TG 22:2_32:1

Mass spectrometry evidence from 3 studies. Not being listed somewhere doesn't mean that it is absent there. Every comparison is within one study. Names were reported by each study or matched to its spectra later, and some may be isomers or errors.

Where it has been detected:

• T3M4 cells (Homo sapiens)  1 study
• liver (Mus musculus)  1 study
• liver tumor (Mus musculus)  1 study

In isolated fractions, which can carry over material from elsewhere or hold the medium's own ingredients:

• SH-SY5Y cells, endolysosomes (Homo sapiens)  1 study

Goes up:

• high fat diet vs control diet, both PBS injected, in liver of adult male C57BL/6N mice: 4.4× (n=4)